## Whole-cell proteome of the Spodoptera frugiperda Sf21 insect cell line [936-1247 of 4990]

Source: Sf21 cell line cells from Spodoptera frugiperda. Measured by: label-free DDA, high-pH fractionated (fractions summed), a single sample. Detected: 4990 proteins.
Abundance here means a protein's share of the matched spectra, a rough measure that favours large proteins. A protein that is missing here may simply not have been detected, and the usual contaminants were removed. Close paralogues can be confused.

Armadillo repeat-containing protein 6 homolog isoform X1 (LOC118279382) [A0A9R0DIA2]: 0.023%; RNA cytidine acetyltransferase (LOC118271275) [A0A9R0DR79]: 0.023%; General transcription and DNA repair factor IIH helicase subunit XPD (LOC118274303) [A0A2H1VL16]: 0.023%; Oxidized purine nucleoside triphosphate hydrolase (LOC118264300) [A0A9R0CXF6]: 0.023%; SFRICE_004435 (SFRICE_004435) [A0A2H1VMH2]: 0.023%; SFRICE_002080 (SFRICE_002080) [A0A2H1VX72]: 0.023%; non-specific serine/threonine protein kinase (LOC118272859) [A0A9R0EV62]: 0.023%; Double-stranded RNA-binding protein Staufen homolog 2 isoform X1 (LOC118269741) [A0A9R0EKM0]: 0.023%; Zinc finger and BTB domain-containing protein 14 isoform X1 (LOC118272236) [A0A9R0DN14]: 0.023%; SFRICE_011556 (SFRICE_011556) [A0A2H1VC32]: 0.023%; L-xylulose reductase (LOC118264595) [A0A9R0EH53]: 0.023%; Pulmonary surfactant-associated protein B (LOC118265213) [A0A9R0EA71]: 0.023%; Protein kinase C-binding protein 1 isoform X1 (LOC118262204) [A0A9R0EWL2]: 0.023%; Ribosomal RNA-processing protein 42 (LOC118273322) [A0A9R0DAE0]: 0.023%; alpha-glucosidase (SFRICE_026018) [A0A2H1WEE3]: 0.023%; F-actin-capping protein subunit alpha (LOC118265936) [A0A2H1WS37]: 0.023%; SFRICE_000868 (SFRICE_000868) [A0A2H1VP18]: 0.023%; MMS19 nucleotide excision repair protein (LOC118276051) [A0A9R0DEC5]: 0.023%; SFRICE_013857 (SFRICE_013857) [A0A2H1WN87]: 0.023%; Protein sel-1 homolog 1 isoform X1 (LOC118275400) [A0A9R0DQZ1]: 0.023%; Glutaredoxin-3 (LOC118269998) [A0A2H1WA34]: 0.023%; Coatomer subunit epsilon (LOC118273993) [A0A9R0EBI3]: 0.023%; DNA helicase (LOC118267387) [A0A9R0D1R2]: 0.023%; Nucleolar protein dao-5 isoform X1 (LOC118281650) [A0A9R0DKC0]: 0.023%; Thymidylate kinase (SFRICE_007218) [A0A2H1VL46]: 0.023%; FAS-associated factor 1 isoform X1 (LOC118265774) [A0A9R0DPV7]: 0.023%.
Actin-like protein 6A (LOC118279756) [A0A9R0F364]: 0.023%; SFRICE_001515 (SFRICE_001515) [A0A2H1VGH8]: 0.023%; Testis-expressed protein 2 isoform X1 (LOC118264196) [A0A9R0E8R1]: 0.023%; Uncharacterized protein LOC118274517 isoform X1 (LOC118274517) [A0A9R0DTU2]: 0.023%; Targeting protein for Xklp2 (LOC118264619) [A0A9R0EH65]: 0.023%; Aldehyde dehydrogenase, dimeric NADP-preferring isoform X1 (LOC118265756) [A0A9R0EHX0]: 0.023%; Calpain-A isoform X1 (LOC118276629) [A0A9R0DYT5]: 0.023%; Eukaryotic translation initiation factor 2D (LOC118271134) [A0A9R0ELM1]: 0.023%; SFRICE_002831 (SFRICE_002831) [A0A2H1VEV1]: 0.023%; Cell growth-regulating nucleolar protein (LOC118270790) [A0A9R0DW76]: 0.023%; Pre-mRNA-splicing factor SYF1 (LOC118273730) [A0A2H1X083]: 0.023%; Sorbitol dehydrogenase (LOC118274164) [A0A9R0EPK3]: 0.023%; RNA transcription, translation and transport factor protein (LOC118263696) [A0A2H1WSE1]: 0.023%; Epsin-2 isoform X1 (LOC118263954) [A0A9R0E823]: 0.023%; SFRICE_000926 (SFRICE_000926) [A0A2H1W1S7]: 0.023%; Charged multivesicular body protein 7 (LOC118278716) [A0A9R0E5S3]: 0.023%; Golgin subfamily A member 4 (LOC118262310) [A0A9R0EEZ8]: 0.023%; RNA-binding protein 45 (LOC118262478) [A0A9R0CUK6]: 0.023%; PAS domain-containing serine/threonine-protein kinase (LOC118272309) [A0A9R0EZK5]: 0.023%; Glutathione S-transferase GST delta1 (A0A5Q0TYW3): 0.023%; ATP-binding cassette sub-family B member 6 (LOC118268855) [A0A9R0D486]: 0.023%; SFRICE_016488 (SFRICE_016488) [A0A2H1VVL6]: 0.023%; Helicase domino (LOC118266794) [A0A9R0F3K4]: 0.023%; Mitochondrial carrier homolog 2 (LOC118272516) [A0A2H1W990]: 0.023%; (S)-3-amino-2-methylpropionate transaminase (LOC118266959) [A0A9R0F161]: 0.023%; SFRICE_004902 (SFRICE_004902) [A0A2H1V518]: 0.023%.
Neurocalcin homolog (LOC118262293) [A0A2H1VGM0]: 0.023%; Tyrosine-protein kinase receptor (LOC118270523) [A0A9R0DWM3]: 0.022%; Huntingtin-interacting protein 1 isoform X1 (LOC118281794) [A0A9R0E208]: 0.022%; SFRICE_003562 (LOC118268950) [A0A2H1VQQ8]: 0.022%; Alkylated DNA repair protein alkB homolog 8 (LOC118263392) [A0A9R0F4A7]: 0.022%; NEDD8-activating enzyme E1 catalytic subunit (LOC118268166) [A0A9R0D351]: 0.022%; TATA-binding protein-associated factor 172 (LOC118263995) [A0A9R0E8Q2]: 0.022%; ADP-ribosylation factor 6 (LOC118271985) [A0A2H1V215]: 0.022%; Kinesin-like protein KIF20B isoform X1 (LOC118276358) [A0A9R0EDD0]: 0.022%; Nucleoporin 88 (LOC118275097) [A0A9R0DT70]: 0.022%; AP-3 complex subunit mu-1 (LOC118262264) [A0A2H1W3L6]: 0.022%; Glyoxylate reductase/hydroxypyruvate reductase (LOC118271727) [A0A9R0ELU3]: 0.022%; Amphiphysin isoform X1 (LOC118268175) [A0A9R0EB37]: 0.022%; RNA helicase (LOC118281136) [A0A9R0E0W0]: 0.022%; SFRICE_019184 (SFRICE_019184) [A0A2H1W5F4]: 0.022%; ATP-dependent RNA helicase SUV3 homolog, mitochondrial (LOC118263340) [A0A9R0CW06]: 0.022%; tRNA-t(6)A37 methylthiotransferase (LOC118272315) [A0A2H1VNN1]: 0.022%; E3 ubiquitin-protein ligase CBL (LOC118276676) [A0A9R0EZ85]: 0.022%; Malonate--CoA ligase ACSF3, mitochondrial (LOC118277378) [A0A9R0DG07]: 0.022%; Ribosomal protein L3 (LOC118273128) [Q8WQI9]: 0.022%; Zinc finger protein swm isoform X1 (LOC118280470) [A0A9R0E302]: 0.022%; SFRICE_005396 (SFRICE_005396) [A0A2H1V1U4]: 0.022%; Protein transport protein sec16 (LOC118262578) [A0A9R0EXU5]: 0.022%; DNA primase large subunit (SFRICE_007768) [A0A2H1WHY5]: 0.022%; Uncharacterized protein LOC118281779 isoform X1 (LOC118281779) [A0A9R0E878]: 0.022%; Obg-like ATPase 1 (LOC118267259) [A0A9R0E5I7]: 0.022%.
E3 ubiquitin-protein ligase (SFRICE_022351) [A0A2H1VSI0]: 0.021%; Eukaryotic translation initiation factor 2 subunit 2 (LOC118273908) [A0A2H1VLT7]: 0.021%; 28S ribosomal protein S27, mitochondrial (LOC118263312) [A0A9R0CW00]: 0.021%; Bleomycin hydrolase (LOC118275013) [A0A9R0EYP5]: 0.021%; Protein transport protein Sec31A isoform X1 (LOC118271775) [A0A9R0D7X8]: 0.021%; Rab3 GTPase-activating protein catalytic subunit (LOC118273014) [A0A9R0D9T9]: 0.021%; SFRICE_020615 (SFRICE_020615) [A0A2H1WPL1]: 0.021%; SFRICE_002777 (SFRICE_002777) [A0A2H1WBF0]: 0.021%; UTP--glucose-1-phosphate uridylyltransferase (LOC118277941) [A0A9R0DH86]: 0.021%; Glucose-6-phosphate 1-dehydrogenase (LOC118273666) [A0A9R0DBD5]: 0.021%; Phosphoacetylglucosamine mutase (LOC118270446) [A0A9R0EXN3]: 0.021%; Serine/threonine-protein phosphatase 2A 55 kDa regulatory subunit B (LOC118270223) [A0A9R0DVN8]: 0.021%; Protein Peter pan (LOC118269634) [A0A9R0EL58]: 0.021%; SFRICE_002916 (SFRICE_002916) [A0A2H1VEH2]: 0.021%; ATP-dependent RNA helicase (LOC118276904) [A0A9R0ERK2]: 0.021%; Rab proteins geranylgeranyltransferase component A (LOC118263436) [A0A9R0EGD4]: 0.021%; CAP-Gly domain-containing linker protein 1 isoform X1 (LOC118266969) [A0A9R0EIB9]: 0.021%; Integrator complex subunit 11 (LOC118267637) [A0A2H1VFQ1]: 0.021%; Protein disulfide-isomerase A6 homolog (LOC118268073) [A0A9R0EJ32]: 0.021%; Histone acetyltransferase type B catalytic subunit (LOC118277976) [A0A9R0EYU4]: 0.021%; Exocyst complex component 3 (LOC118281579) [A0A9R0DK72]: 0.021%; Nuclear migration protein nudC (LOC118281013) [A0A9R0DJR0]: 0.021%; U3 small nucleolar RNA-associated protein 25 homolog (LOC118275546) [A0A9R0DE05]: 0.021%; SFRICE_022899 (SFRICE_022899) [A0A2H1VVJ9]: 0.021%; ATPase ASNA1 homolog (LOC118266162) [A0A2H1W6L0]: 0.021%; SFRICE_020105 (SFRICE_020105) [A0A2H1VFA6]: 0.021%.
Exosome complex component 10 homolog (LOC118264918) [A0A9R0CYH7]: 0.021%; Uncharacterized protein LOC118277831 isoform X1 (LOC118277831) [A0A9R0ES48]: 0.021%; SFRICE_000195 (LOC118281907) [A0A2H1VZG8]: 0.021%; Mitotic checkpoint protein BUB3 (LOC118272682) [A0A2H1V339]: 0.021%; Isocitrate dehydrogenase (LOC118270799) [A0A2H1W5S1]: 0.021%; SFRICE_004510 (SFRICE_004510) [A0A2H1VQW8]: 0.021%; Programmed cell death protein 5 (LOC118272795) [A0A2H1WEE2]: 0.021%; protein-serine/threonine phosphatase (SFRICE_002663) [A0A2H1WK25]: 0.021%; Flap endonuclease 1 (LOC118277548) [A0A2H1V8V8]: 0.021%; Uncharacterized protein CG16817 (LOC118262383) [A0A9R0CU79]: 0.021%; Protein PTCD3 homolog, mitochondrial (LOC118263788) [A0A9R0EG51]: 0.021%; Zinc finger RNA-binding protein isoform X1 (LOC118273929) [A0A9R0ENL4]: 0.021%; Adenylyl cyclase-associated protein (LOC118271515) [A0A9R0D7G0]: 0.021%; ATPase WRNIP1 (LOC118273741) [A0A9R0DB37]: 0.021%; Prohibitin (LOC126910725) [H6T598]: 0.021%; phospholipase A2 (LOC118272510) [A0A9R0ESY8]: 0.021%; Zinc finger protein on ecdysone puffs isoform X2 (LOC118273405) [A0A9R0DAM3]: 0.021%; protein-tyrosine-phosphatase (LOC118263451) [A0A9R0EFY4]: 0.021%; Protein flightless-1 (LOC118268987) [A0A9R0F3I9]: 0.021%; Phosphatidylinositol-3-phosphatase SAC1 (LOC118277110) [A0A9R0DFT6]: 0.021%; SFRICE_000812 (LOC118262944) [A0A2H1VHQ7]: 0.021%; RNA helicase (LOC118263311) [A0A2H1VLL7]: 0.021%; acylaminoacyl-peptidase (SFRICE_008202) [A0A2H1VYT8]: 0.021%; Carboxylic ester hydrolase (LOC118261876) [A0A9R0EEB7]: 0.021%; Glutathione synthetase (LOC118277326) [A0A9R0DSG3]: 0.021%; SFRICE_015976 (SFRICE_015976) [A0A2H1VS33]: 0.021%.
ADP-ribosylation factor (LOC118271968) [A0A2H1VE15]: 0.021%; long-chain-fatty-acid--CoA ligase (SFRICE_003080) [A0A2H1WBR3]: 0.021%; Glutathione S-transferase C-terminal domain-containing protein homolog (LOC118271697) [A0A9R0EVH2]: 0.021%; SFRICE_012396 (SFRICE_012396) [A0A2H1WYM1]: 0.021%; Pyridoxal-dependent decarboxylase domain-containing protein 1 (LOC118264209) [A0A9R0F2U8]: 0.021%; NADH dehydrogenase [ubiquinone] 1 alpha subcomplex subunit 9, mitochondrial (LOC118263461) [A0A9R0CW62]: 0.021%; SFRICE_006854 (LOC118279440) [A0A2H1W627]: 0.021%; RNA-binding protein Luc7-like 2 isoform X1 (LOC126912548) [A0A9R0E9U3]: 0.021%; Vacuolar protein sorting-associated protein 26 (LOC118277035) [A0A2H1WUD2]: 0.021%; U3 small nucleolar RNA-associated protein 15 homolog (LOC118274166) [A0A2H1WFH4]: 0.02%; Pre-mRNA-processing factor 17 (LOC118268076) [A0A9R0D2S2]: 0.02%; Alpha-2-macroglobulin receptor-associated protein isoform X1 (LOC118269690) [A0A9R0D5F7]: 0.02%; Inositol polyphosphate 5-phosphatase K isoform X1 (LOC118269157) [A0A9R0EKN6]: 0.02%; ATP-dependent RNA helicase (LOC118277479) [A0A9R0DG59]: 0.02%; Uncharacterized protein LOC118280646 isoform X1 (LOC118280646) [A0A9R0DXE5]: 0.02%; Rho GTPase-activating protein 190 isoform X1 (LOC118280628) [A0A9R0EY10]: 0.02%; 28S ribosomal protein S22, mitochondrial (LOC118266797) [A0A9R0D0R4]: 0.02%; LOW QUALITY PROTEIN: uncharacterized protein LOC118282030 (LOC118282030) [A0A9R0F1Y5]: 0.02%; COP9 signalosome complex subunit 1 (LOC118272839) [A0A2H1W709]: 0.02%; regulatory-associated protein of mTOR (LOC118264499) [A0A9R0F4Z6]: 0.02%; N-terminal kinase-like protein (LOC118275286) [A0A2H1W7J0]: 0.02%; Large subunit GTPase 1 homolog (LOC118272615) [A0A9R0EML1]: 0.02%; LOW QUALITY PROTEIN: uncharacterized protein LOC118275051 (LOC118275051) [A0A9R0DSL1]: 0.02%; ABC-type glutathione-S-conjugate transporter (LOC118265427) [A0A9R0CYZ4]: 0.02%; WD repeat and HMG-box DNA-binding protein 1 (LOC118272137) [A0A9R0DWD0]: 0.02%; WD repeat-containing protein 3 (LOC118264226) [A0A9R0CXD6]: 0.02%.
Protein hook (LOC118279789) [A0A9R0DIZ2]: 0.02%; Probable pseudouridine-5'-phosphatase (LOC118262816) [A0A2H1VEM3]: 0.02%; Fructose-1,6-bisphosphatase isozyme 2 (LOC118274180) [A0A9R0DBS7]: 0.02%; SFRICE_000167 (SFRICE_000167) [A0A2H1V6Z2]: 0.02%; Uncharacterized protein LOC118277042 (LOC118277042) [A0A9R0EQS6]: 0.02%; SFRICE_004494 (SFRICE_004494) [A0A2H1VKB2]: 0.02%; SFRICE_001439 (SFRICE_001439) [A0A2H1V4E4]: 0.02%; Protein odr-4 homolog (LOC118281033) [A0A9R0DJS3]: 0.02%; Protein detached (LOC118277991) [A0A9R0E073]: 0.02%; SFRICE_003467 (SFRICE_003467) [A0A2H1V266]: 0.02%; glutamine--fructose-6-phosphate transaminase (isomerizing) (LOC118262315) [A0A9R0CU65]: 0.02%; Proteasome subunit beta (LOC118277502) [A0A2H1W5W8]: 0.02%; SFRICE_011328 (SFRICE_011328) [A0A2H1VVJ1]: 0.02%; Protein claret segregational (LOC118267109) [A0A2H1WLZ7]: 0.02%; NADH dehydrogenase [ubiquinone] flavoprotein 2, mitochondrial (LOC118272875) [A0A2H1VT59]: 0.02%; SFRICE_014205 (SFRICE_014205) [A0A2H1VMP9]: 0.02%; Collagen alpha-1(IV) chain (LOC118273020) [A0A9R0ENF3]: 0.02%; Small nuclear ribonucleoprotein Sm D2 (LOC118270441) [A0A2H1VJ16]: 0.02%; N-acetylglucosamine-6-phosphate deacetylase (SFRICE_010783) [A0A2H1W6Y2]: 0.02%; Glutamate-rich WD repeat-containing protein 1 (LOC118272606) [A0A2H1WZA0]: 0.02%; Target of Myb protein 1 isoform X1 (LOC118272648) [A0A9R0DM44]: 0.02%; 2-methoxy-6-polyprenyl-1,4-benzoquinol methylase, mitochondrial (LOC118274460) [A0A9R0DCN3]: 0.02%; receptor protein-tyrosine kinase (LOC118263406) [A0A9R0EAV7]: 0.02%; Serine/arginine-rich splicing factor 7 isoform X1 (LOC118265454) [A0A9R0CZ01]: 0.02%; Tensin isoform X1 (LOC118278387) [A0A9R0EV09]: 0.02%; Protein Mo25 (LOC118273722) [A0A2H1W183]: 0.02%.
SFRICE_023975 (SFRICE_023975) [A0A2H1X2Z1]: 0.02%; Coatomer subunit beta' (LOC118275640) [A0A9R0EPI2]: 0.02%; SFRICE_011777 (SFRICE_011777) [A0A2H1VZ60]: 0.02%; Sequestosome-1 isoform X1 (LOC118273082) [A0A9R0ENH8]: 0.02%; PRKCA-binding protein (LOC118279219) [A0A9R0DVJ3]: 0.02%; SFRICE_020962 (SFRICE_020962) [A0A2H1WWY1]: 0.02%; Mannosyl-oligosaccharide glucosidase (LOC118278608) [A0A9R0E5N3]: 0.02%; SFRICE_000320 (SFRICE_000320) [A0A2H1VJF1]: 0.02%; Ras GTPase-activating protein 1 (LOC118274279) [A0A2H1VH02]: 0.02%; Isocitrate dehydrogenase (LOC118273801) [A0A9R0EP66]: 0.02%; Scaffold attachment factor B1 isoform X1 (LOC118278276) [A0A9R0DHD2]: 0.02%; Citrate transport protein (LOC118274561) [A0A2H1V868]: 0.02%; Vesicle-associated membrane protein/synaptobrevin-binding protein isoform X1 (LOC118265046) [A0A9R0CYF0]: 0.02%; Hsp70-binding protein 1 (LOC118275040) [A0A9R0DD11]: 0.02%; SFRICE_009936 (SFRICE_009936) [A0A2H1VT93]: 0.02%; Ras-like protein 1 (SFRICE_004060) [A0A2H1V4W3]: 0.02%; EH domain-binding protein 1 isoform X1 (LOC118276677) [A0A9R0DYL5]: 0.02%; Glutathione peroxidase (SFRICE_010899) [A0A2H1VS44]: 0.02%; SFRICE_004791 (SFRICE_004791) [A0A2H1VHF0]: 0.02%; La-related protein 7 (SFRICE_011495) [A0A2H1VCF0]: 0.02%; CDK5RAP3-like protein (LOC118269990) [A0A9R0D600]: 0.02%; Ras-like protein 2 (LOC118277948) [A0A2H1WI20]: 0.02%; non-specific serine/threonine protein kinase (LOC118272441) [A0A2H1WXW3]: 0.02%; Receptor-mediated endocytosis protein 6 homolog isoform X1 (LOC118263073) [A0A9R0EWY9]: 0.02%; protein kinase C (LOC118271914) [A0A9R0DN94]: 0.02%; Protein regulator of cytokinesis 1 isoform X1 (LOC118267738) [A0A9R0DMY7]: 0.02%.
Protein farnesyltransferase/geranylgeranyltransferase type-1 subunit alpha (SFRICE_002686) [A0A2H1VFD7]: 0.02%; Peptidyl-prolyl cis-trans isomerase (LOC118266399) [A0A2H1VPI2]: 0.02%; Endoplasmic reticulum resident protein 29 (LOC118275131) [A0A2H1WVK2]: 0.019%; T-complex protein 1 subunit alpha (LOC118269738) [A0A2H1X176]: 0.019%; Prefoldin subunit 1 (LOC118270405) [A0A9R0D6I0]: 0.019%; Dihydrolipoyllysine-residue succinyltransferase component of 2-oxoglutarate dehydrogenase complex, mitochondrial (SFRICE_010998) [A0A2H1WRJ9]: 0.019%; Guanine nucleotide-binding protein subunit beta-1 (LOC118281899) [A0A2H1WJ95]: 0.019%; DnaJ homolog subfamily A member 2 (SFRICE015690.2) [A0A2H1W8L9]: 0.019%; Glycylpeptide N-tetradecanoyltransferase (LOC118279516) [A0A2H1WVX7]: 0.019%; Uncharacterized protein LOC118268165 (LOC118268165) [A0A9R0EJV4]: 0.019%; Conserved oligomeric Golgi complex subunit 7 (LOC118278669) [A0A9R0F2I9]: 0.019%; Enoyl-CoA delta isomerase 1, mitochondrial (SFRICE_002345) [A0A2H1W6W5]: 0.019%; 3-oxoacyl-[acyl-carrier-protein] synthase (LOC118266752) [A0A9R0EI49]: 0.019%; Cryptochrome-1 (LOC118264807) [A0A9R0E921]: 0.019%; Uncharacterized protein LOC118280730 isoform X1 (LOC118280730) [A0A9R0EZR4]: 0.019%; SFRICE_000263 (SFRICE_000263) [A0A2H1W784]: 0.019%; Mediator of RNA polymerase II transcription subunit 23 (LOC118264556) [A0A9R0CY03]: 0.019%; Peroxisomal biogenesis factor 3 (LOC118277924) [A0A9R0DGT5]: 0.019%; Protein 60A (LOC126910825) [A0A2H1WH31]: 0.019%; 3-phosphoinositide-dependent protein kinase 1 (LOC118272397) [A0A2H1X0M6]: 0.019%; Glyceraldehyde-3-phosphate dehydrogenase (LOC118271716) [A0A0K2CTV2]: 0.019%; Nonsense-mediated mRNA decay factor SMG8 (LOC118269743) [A0A9R0D5W7]: 0.019%; Aladin (LOC118271610) [A0A9R0ELQ7]: 0.019%; non-specific serine/threonine protein kinase (SFRICE_002002) [A0A2H1W2F8]: 0.019%; SFRICE_013339 (SFRICE_013339) [A0A2H1WBV4]: 0.019%; SFRICE_021755 (LOC118269919) [A0A2H1WE07]: 0.019%.
Squamous cell carcinoma antigen recognized by T-cells 3 isoform X1 (LOC118274645) [A0A9R0DCK6]: 0.019%; E3 ubiquitin-protein ligase (LOC118264759) [A0A2H1VK71]: 0.019%; CLIP-associating protein (LOC118280082) [A0A9R0F4G4]: 0.019%; non-specific serine/threonine protein kinase (LOC118267370) [A0A9R0D1W0]: 0.019%; Angio-associated migratory cell protein (LOC118273124) [A0A2H1WXL3]: 0.019%; Caspase-1 (P89116): 0.019%; SFRICE_006151 (SFRICE_006151) [A0A2H1W3D2]: 0.019%; Acyl-coenzyme A oxidase (LOC118266912) [A0A9R0D114]: 0.019%; Cytochrome c1, heme protein, mitochondrial (LOC126910667) [A0A2H1WKT8]: 0.019%; Elongator complex protein 2 (LOC118266667) [A0A9R0D0C2]: 0.019%; Probable RNA-binding protein 19 (LOC118269114) [A0A9R0D4J2]: 0.019%; Heterogeneous nuclear ribonucleoprotein F isoform X1 (LOC118269636) [A0A9R0D5C8]: 0.019%; Pyrimidodiazepine synthase (LOC118272758) [A0A9R0D9G5]: 0.019%; 3-dehydrosphinganine reductase (SFRICE_002689) [A0A2H1VF95]: 0.019%; Speckle targeted PIP5K1A-regulated poly(A) polymerase isoform X1 (LOC118267519) [A0A9R0DN65]: 0.019%; Alpha-mannosidase (LOC118275542) [A0A9R0DQQ8]: 0.019%; Protein polybromo-1 isoform X1 (LOC118270246) [A0A9R0DVM1]: 0.019%; Vacuolar protein sorting-associated protein 16 homolog (LOC118270078) [A0A9R0F7I5]: 0.019%; DNA polymerase interacting tetratricopeptide repeat-containing, protein of 47 kDa (LOC118277517) [A0A9R0DGM2]: 0.019%; Actin-related protein 2/3 complex subunit (arpc40) [H9CTT0]: 0.019%; SFRICE_000888 (SFRICE_000888) [A0A2H1V9Y0]: 0.019%; Protein phosphatase PP2A regulatory subunit A (LOC118270367) [A0A9R0D6C8]: 0.019%; Mitochondrial import inner membrane translocase subunit (LOC118281904) [A0A2H1VZH6]: 0.019%; Protein suppressor of sable isoform X1 (LOC118268722) [A0A9R0D3Z5]: 0.019%; Succinate-CoA ligase subunit beta (SFRICE_004928) [A0A2H1VJW1]: 0.019%; TEP1-F (LOC118278831) [A0A9R0DS59]: 0.019%.
Methylosome protein 50-like (LOC118266892) [A0A9R0D0W6]: 0.019%; SFRICE_002426 (SFRICE_002426) [A0A2H1WWV5]: 0.019%; thioredoxin-dependent peroxiredoxin (LOC118268238) [A0A2H1W9G5]: 0.019%; Synaptic vesicle membrane protein VAT-1 homolog-like isoform X1 (LOC118265748) [A0A9R0EHE4]: 0.019%; Poly(RC)-binding protein 3 isoform X1 (LOC118268429) [A0A9R0D3L5]: 0.019%; GPN-loop GTPase 1 (SFRICE_002450) [A0A2H1V049]: 0.019%; WD40 repeat-containing protein SMU1 (LOC118270110) [A0A9R0D673]: 0.019%; SFRICE_031676 (SFRICE_031676) [A0A2H1W3L0]: 0.019%; 40S ribosomal protein S26 (SFRICE_009000) [A0A2H1WMG1]: 0.019%; Ubiquitin fusion degradation protein 1 homolog (LOC118274888) [A0A2H1V4U7]: 0.019%; Prefoldin subunit 3 (LOC118276432) [A0A2H1VZL9]: 0.019%; Kynurenine formamidase isoform X1 (LOC118262952) [A0A9R0CVK1]: 0.019%; Peptidyl-prolyl cis-trans isomerase E (SFRICE_022875) [A0A2H1VLQ3]: 0.019%; Protein-lysine N-methyltransferase SMYD4 (LOC118271784) [A0A9R0D7W6]: 0.019%; Heterochromatin protein 1 (LOC118274466) [A0A2H1V4I1]: 0.019%; Plexin-B-like (LOC126911311) [A0A9R0DUU9]: 0.019%; 60S ribosomal export protein NMD3 (SFRICE_013090) [A0A2H1WIY3]: 0.019%; WD repeat-containing protein 7 isoform X1 (LOC118279672) [A0A9R0E4A9]: 0.019%; Uncharacterized protein LOC118264799 (LOC118264799) [A0A9R0EGX2]: 0.019%; Calcium-dependent secretion activator isoform X1 (LOC118280637) [A0A9R0DYS3]: 0.019%; dihydrolipoyllysine-residue acetyltransferase (SFRICE_021800) [A0A2H1W3Q8]: 0.019%; Ubiquitin-conjugating enzyme E2-18 kDa (LOC118274732) [A0A2H1V4K3]: 0.019%; Cytochrome c oxidase subunit 5A, mitochondrial (LOC118277736) [A0A2H1VMS2]: 0.019%; Ribosomal protein L15 (LOC118269625) [Q8I9V9]: 0.019%; Protein MAK10 homolog (LOC118272777) [A0A9R0DX20]: 0.019%; Programmed cell death protein 4 (LOC118279015) [A0A9R0E5G1]: 0.019%.
peptidylprolyl isomerase (LOC118265865) [A0A2H1V350]: 0.019%; Glutathione S-transferase 1 (LOC118266709) [A0A9R0E5U1]: 0.019%; SFRICE_013382 (SFRICE_013382) [A0A2H1VTD8]: 0.019%; tRNA (Guanine-N(7)-)-methyltransferase non-catalytic subunit wuho (LOC126912713) [A0A9R0EAS1]: 0.019%; Protein arginine N-methyltransferase 7 (SFRICE_000823) [A0A2H1WKU8]: 0.019%; Ras-like GTP-binding protein Rho1 isoform X1 (LOC118265755) [A0A2H1W373]: 0.019%; unspecific monooxygenase (A0A5Q0TYQ8): 0.019%; intersectin-2-like (LOC126910624) [A0A9R0E0P9]: 0.019%; Activator 1 subunit 5 (SFRICE_006172) [A0A2H1V515]: 0.018%; Erythroid differentiation-related factor 1 (LOC118270319) [A0A9R0D6K7]: 0.018%; Uncharacterized protein LOC118280712 isoform X3 (LOC118280712) [A0A9R0F0Z3]: 0.018%; Prostaglandin reductase 1 (LOC118269153) [A0A9R0EK31]: 0.018%; GDP-fucose protein O-fucosyltransferase 1 (SFRICE_003710) [A0A2H1WR48]: 0.018%; VPS35 endosomal protein-sorting factor-like (LOC118267305) [A0A9R0E448]: 0.018%; SFRICE_004051 (SFRICE_004051) [A0A2H1VHL2]: 0.018%; UMP-CMP kinase (SFRICE_026611) [A0A2H1V246]: 0.018%; SFRICE_005529 (SFRICE_005529) [A0A2H1V8U7]: 0.018%; Nucleolar protein dao-5 (LOC118272574) [A0A9R0EMH8]: 0.018%; RB1-inducible coiled-coil protein 1 (SFRICE_006924) [A0A2H1WST9]: 0.018%; SFRICE_013677 (SFRICE_013677) [A0A2H1VIQ0]: 0.018%; Exocyst complex component 7 (LOC118263296) [A0A2H1X227]: 0.018%; Conserved oligomeric Golgi complex subunit 4 (SFRICE_011858) [A0A2H1VH18]: 0.018%; BAG family molecular chaperone regulator 2 (LOC118265917) [A0A2H1VHS7]: 0.018%; Aminoacyl tRNA synthase complex-interacting multifunctional protein 1 (LOC118276250) [A0A2H1VUF5]: 0.018%; Uncharacterized protein LOC118276813 isoform X1 (LOC118276813) [A0A9R0EYB2]: 0.018%; 6-pyruvoyl tetrahydrobiopterin synthase (LOC118277296) [A0A2H1WJT7]: 0.018%.